== Uncharacterized protein YaiL (yaiL), Escherichia coli ==

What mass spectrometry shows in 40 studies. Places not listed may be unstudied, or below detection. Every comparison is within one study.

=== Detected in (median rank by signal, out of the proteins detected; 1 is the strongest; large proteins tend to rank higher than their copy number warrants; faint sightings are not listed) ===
- biofilm; rank 910 of 2400 (1 study)
- cultured cells; rank 1000 of 2000 (36 studies, middle half 850 to 1200)
- cultured cells (Escherichia coli with Escherichia virus T7); rank 1300 of 2700 (1 study)
- cultured cells (Escherichia coli with Escherichia phage hildybeyeler); rank 1300 of 2400 (1 study)

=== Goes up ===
- 90 min outgrowth vs stationary phase (0 min), in Escherichia coli K-12 cells growing in LB: 4.8-fold (n=2)
- hfq deletion vs wild type, in Escherichia coli K-12 MG1655 cells grown in Gutnick minimal medium and nitrogen-starved for 24 h: 1.4-fold (n=3)
- 0.95 mM glyphosate from start (chronic) vs vehicle control, in Escherichia coli K-12 MG1655 cultures in minimal medium: 1.8-fold (n=3)